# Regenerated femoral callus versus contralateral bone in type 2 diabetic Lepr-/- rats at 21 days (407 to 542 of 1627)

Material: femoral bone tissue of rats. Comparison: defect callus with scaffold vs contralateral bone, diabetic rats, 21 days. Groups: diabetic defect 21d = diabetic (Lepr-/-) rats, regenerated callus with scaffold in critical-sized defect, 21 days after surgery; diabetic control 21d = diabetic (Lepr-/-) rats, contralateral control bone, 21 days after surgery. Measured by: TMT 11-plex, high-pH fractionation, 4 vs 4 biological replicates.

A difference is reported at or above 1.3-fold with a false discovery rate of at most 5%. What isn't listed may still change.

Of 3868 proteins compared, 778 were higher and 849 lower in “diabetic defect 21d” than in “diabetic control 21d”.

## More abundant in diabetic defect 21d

| gene name | protein | factor | consistent replicates |
| --- | --- | --- | --- |
| Col14a1 | Collagen alpha-1(XIV) chain | 2x | 4/4 |
| A0A8I5ZZ90 |  | 2x | 4/4 |
| Ncbp2as2 | NCBP2 antisense 2 (head to head) | 2x | 4/4 |
| Pacsin3 | Protein kinase C and casein kinase substrate in neurons 3 | 2x | 4/4 |
| Wipf1 | WAS/WASL-interacting protein family member 1 | 2x | 4/4 |
| Lamtor5 | Ragulator complex protein LAMTOR5 | 2x | 4/4 |
| Fth1-ps5 | Ferritin | 2x | 4/4 |
| Pdlim5 | PDZ and LIM domain 5 | 2x | 4/4 |
| Map1a | Microtubule-associated protein 1A | 2x | 4/4 |
| Rpl38 | Large ribosomal subunit protein eL38 | 2x | 4/4 |
| Arfgap3 | ADP-ribosylation factor GTPase-activating protein 3 | 2x | 4/4 |
| Fam136a | Protein FAM136A | 2x | 4/4 |
| Gpx8 | Glutathione peroxidase | 2x | 2/2 |
| Lamp1 | Lysosome-associated membrane glycoprotein 1 | 2x | 4/4 |
| Atp5f1e | ATP synthase F(1) complex subunit epsilon, mitochondrial | 2x | 4/4 |
| A0A8I6A583 |  | 2x | 4/4 |
| Spink1l | Serine protease inhibitor Kazal-type 1-like | 2x | 4/4 |
| Uqcrfs1 | Cytochrome b-c1 complex subunit Rieske, mitochondrial | 2x | 4/4 |
| Masp2 | Mannan-binding lectin serine protease 2 | 2x | 2/2 |
| Ltbp4 | Latent-transforming growth factor beta-binding protein 4 | 2x | 4/4 |
| Slpi-ps1 | Secretory leukocyte peptidase inhibitor, pseudogene 1 | 2x | 4/4 |
| Sarnp | SAP domain-containing ribonucleoprotein | 2x | 4/4 |
| Prrc2c | Proline-rich coiled-coil 2C | 2x | 4/4 |
| Tnni1 | Troponin I, slow skeletal muscle | 2x | 4/4 |
| Myoz1 | Myozenin 1 | 2x | 4/4 |
| Rps19 | Small ribosomal subunit protein eS19 | 2x | 4/4 |
| Tcof1 | Treacle ribosome biogenesis factor 1 | 2x | 4/4 |
| Fam32a | Protein FAM32A | 2x | 4/4 |
| Pigs | GPI-anchor transamidase component PIGS | 2x | 4/4 |
| Cisd1 | CDGSH iron-sulfur domain-containing protein 1 | 2x | 4/4 |
| Rrp15 | RRP15-like protein | 2x | 4/4 |
| Rpl8 | Large ribosomal subunit protein uL2 | 2x | 4/4 |
| Mecp2 | Methyl-CpG-binding protein 2 | 2x | 4/4 |
| Ppp1r18 | RGD1309543 protein | 2x | 4/4 |
| Bltp1 | Bridge-like lipid transfer protein family member 1 | 2x | 2/2 |
| Sod2 | Superoxide dismutase [Mn], mitochondrial | 2x | 4/4 |
| Gbp7 | Guanylate binding protein 7 | 2x | 2/2 |
| Serpina4 | Serpin family A member 4 | 1.9x | 4/4 |
| Cavin1 | Caveolae-associated protein 1 | 1.9x | 4/4 |
| Ecm1 | Extracellular matrix protein 1 | 1.9x | 4/4 |
| Mcam | Cell surface glycoprotein MUC18 | 1.9x | 4/4 |
| Hmgb1 | High mobility group protein B1 | 1.9x | 4/4 |
| Lgals1 | Galectin-1 | 1.9x | 4/4 |
| Plin4 | Perilipin 4 | 1.9x | 4/4 |
| Fbln2 | Fibulin-2 | 1.9x | 4/4 |
| Rpl13 | Large ribosomal subunit protein eL13 | 1.9x | 4/4 |
| Afm | Afamin | 1.9x | 4/4 |
| Cd74 | H-2 class II histocompatibility antigen gamma chain | 1.9x | 4/4 |
| Rpl24 | Large ribosomal subunit protein eL24 | 1.9x | 4/4 |
| Serpinb8 | Serpin B12 | 1.9x | 4/4 |
| Tagln | Transgelin | 1.9x | 4/4 |
| Morf4l1 | Mortality factor 4-like protein 1 | 1.9x | 4/4 |
| Serpina3n | Serine protease inhibitor A3N | 1.9x | 4/4 |
| Rps23 | Small ribosomal subunit protein uS12 | 1.9x | 4/4 |
| Rp9 | RP9, pre-mRNA splicing factor | 1.9x | 4/4 |
| Nop16 | Nucleolar protein 16 | 1.9x | 4/4 |
| Vps35l | VPS35 endosomal protein-sorting factor-like | 1.9x | 4/4 |
| Fndc1 | Fibronectin type III domain-containing protein 1 | 1.9x | 4/4 |
| Stx8 | Syntaxin-8 | 1.9x | 4/4 |
| Usp16 | Ubiquitin carboxyl-terminal hydrolase 16 | 1.9x | 4/4 |
| Hmgb3 | High mobility group box 3 like 1 | 1.9x | 4/4 |
| Ccdc150 | Coiled-coil domain containing 150 | 1.9x | 4/4 |
| Adipoq | 30 kDa adipocyte complement-related protein | 1.9x | 4/4 |
| Grn | Granulin precursor | 1.9x | 4/4 |
| Dbi | Acyl-CoA-binding protein | 1.9x | 4/4 |
| Endog |  | 1.9x | 4/4 |
| Ptma | Prothymosin alpha | 1.9x | 4/4 |
| Pdcd5 | Programmed cell death protein 5 | 1.9x | 4/4 |

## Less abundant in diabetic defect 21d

| gene name | name | factor | consistent replicates |
| --- | --- | --- | --- |
| Ifit1 | Interferon-induced protein with tetratricopeptide repeats 1 | 1.8x | 4/4 |
| Ahcy | Adenosylhomocysteinase | 1.8x | 4/4 |
| Tecr | Very-long-chain enoyl-CoA reductase | 1.8x | 4/4 |
| Vwf | von Willebrand factor | 1.8x | 4/4 |
| Cd163 | Scavenger receptor cysteine-rich type 1 protein M130 | 1.8x | 4/4 |
| Kpnb1 | Importin subunit beta-1 | 1.8x | 4/4 |
| Zc3h18 | Zinc finger CCCH domain-containing protein 18 | 1.8x | 2/2 |
| Mthfd1l | Monofunctional C1-tetrahydrofolate synthase, mitochondrial | 1.8x | 4/4 |
| Rab8b | Ras-related protein Rab-8B | 1.8x | 4/4 |
| Phex | Phosphate regulating endopeptidase X-linked | 1.8x | 4/4 |
| Eif3l | Eukaryotic translation initiation factor 3 subunit L | 1.8x | 4/4 |
| Tcn2 | Transcobalamin-2 | 1.8x | 4/4 |
| Gna13 | Guanine nucleotide-binding protein subunit alpha-13 | 1.8x | 4/4 |
| Rfc4 | Replication factor C subunit 4 | 1.8x | 4/4 |
| Ca2 | Carbonic anhydrase 2 | 1.8x | 4/4 |
| Hsp90aa1 | Heat shock protein HSP 90-alpha | 1.8x | 4/4 |
| Scg3 | Secretogranin-3 | 1.8x | 4/4 |
| Ipo5 | Importin 5 | 1.8x | 4/4 |
| Eml2 | Echinoderm microtubule-associated protein-like 2 | 1.8x | 4/4 |
| Gabpa | GA-binding protein alpha chain | 1.8x | 4/4 |
| Mmp8 | Neutrophil collagenase | 1.8x | 4/4 |
| Anxa3 | Annexin A3 | 1.8x | 4/4 |
| Uhrf1 | E3 ubiquitin-protein ligase UHRF1 | 1.8x | 4/4 |
| Cse1l | Exportin-2 | 1.8x | 4/4 |
| Smarca5 | SWI/SNF related, matrix associated, actin dependent regulator of chromatin, subfamily a, member 5 | 1.8x | 4/4 |
| Sf3b1 | Splicing factor 3B subunit 1 | 1.8x | 4/4 |
| Skap2 | Src kinase-associated phosphoprotein 2 | 1.8x | 4/4 |
| Vrk1 | non-specific serine/threonine protein kinase | 1.8x | 4/4 |
| Pgd | 6-phosphogluconate dehydrogenase, decarboxylating | 1.8x | 4/4 |
| Myh14 | Myosin heavy chain 14 | 1.8x | 4/4 |
| Actn1 | Alpha-actinin-1 | 1.8x | 4/4 |
| Actn3 | Actinin alpha 3 | 1.8x | 4/4 |
| Pbrm1 | Protein polybromo-1 | 1.8x | 4/4 |
| Fech | Ferrochelatase | 1.8x | 4/4 |
| Psmd2 | 26S proteasome non-ATPase regulatory subunit 2 | 1.8x | 4/4 |
| Ppox | Amine oxidase | 1.8x | 4/4 |
| Txnl4a | Thioredoxin-like protein | 1.8x | 4/4 |
| Hells | Proliferation-associated SNF2-like protein | 1.8x | 4/4 |
| Inpp5d | Phosphatidylinositol 3,4,5-trisphosphate 5-phosphatase 1 | 1.8x | 4/4 |
| Usp15 | Ubiquitin carboxyl-terminal hydrolase 15 | 1.8x | 4/4 |
| Eif3e | Eukaryotic translation initiation factor 3 subunit E | 1.8x | 4/4 |
| Fen1 | Flap endonuclease 1 | 1.8x | 4/4 |
| Ear1l1 | Eosinophil-associated, ribonuclease A family, member 1 like 1 | 1.8x | 4/4 |
| Casp1 | Caspase-1 | 1.8x | 4/4 |
| Asrgl1 | Isoaspartyl peptidase/L-asparaginase | 1.8x | 4/4 |
| Dspp | Dentin sialophosphoprotein | 1.8x | 4/4 |
| Phkb | Phosphorylase b kinase regulatory subunit | 1.8x | 4/4 |
| Rab3d | GTP-binding protein Rab-3D | 1.8x | 4/4 |
| Arhgap26 | Rho GTPase-activating protein 26 | 1.8x | 4/4 |
| Ppm1g | Protein phosphatase 1G | 1.8x | 4/4 |
| Paics | Bifunctional phosphoribosylaminoimidazole carboxylase/phosphoribosylaminoimidazole succinocarboxamide synthetase | 1.8x | 4/4 |
| Kif2a | Kinesin-like protein KIF2A | 1.8x | 4/4 |
| Hk1 | Hexokinase-1 | 1.7x | 4/4 |
| Herc1 | HECT and RLD domain containing E3 ubiquitin protein ligase family member 1 | 1.7x | 4/4 |
| Srm | Spermidine synthase | 1.7x | 4/4 |
| Shmt1 | Serine hydroxymethyltransferase | 1.7x | 2/2 |
| Dhfr | Dihydrofolate reductase | 1.7x | 4/4 |
| Gid8 |  | 1.7x | 4/4 |
| Dhrs11 | Dehydrogenase/reductase SDR family member 11 | 1.7x | 4/4 |
| Col9a1 | Collagen alpha-1(IX) chain | 1.7x | 4/4 |
| Atl3 | Atlastin-3 | 1.7x | 4/4 |
| Rpia | Ribose-5-phosphate isomerase | 1.7x | 4/4 |
| Pck2 | phosphoenolpyruvate carboxykinase (GTP) | 1.7x | 4/4 |
| Pdgfd | Platelet-derived growth factor D | 1.7x | 4/4 |
| Asl | Argininosuccinate lyase | 1.7x | 4/4 |
| Dnajc9 | DnaJ heat shock protein family (Hsp40) member C9 | 1.7x | 4/4 |
| Pnkp | Polynucleotide kinase 3'-phosphatase | 1.7x | 4/4 |
| Vps35 | Vacuolar protein sorting-associated protein 35 | 1.7x | 4/4 |